== Danio rerio wdr1 (WD repeat domain 1) ==

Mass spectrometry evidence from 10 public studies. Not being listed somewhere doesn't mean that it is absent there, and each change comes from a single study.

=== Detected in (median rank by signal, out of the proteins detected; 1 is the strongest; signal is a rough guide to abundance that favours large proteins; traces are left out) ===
  PAC2 cells; #120 of 6400 (1 study)
  sperm; #330 of 4700 (1 study)
  ventricle; #370 of 5000 (1 study)
  atrium; #480 of 5300 (1 study)
  testis; #300 of 1100 (1 study)
  liver; #760 of 5200 (1 study)
  telencephalon; #290 of 700 (1 study)
  tectum and habenula; #310 of 720 (1 study)
  embryo; #410 of 1000 (2 studies, 240 to 570)
  medulla oblongata; #330 of 580 (1 study)

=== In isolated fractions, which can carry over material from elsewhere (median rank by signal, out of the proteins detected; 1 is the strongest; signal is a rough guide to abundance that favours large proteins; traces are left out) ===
  lens, cortex; #110 of 1600 (1 study)
  lens, nucleus; #150 of 1500 (1 study)
  retina photoreceptors, outer segments; #220 of 1000 (1 study)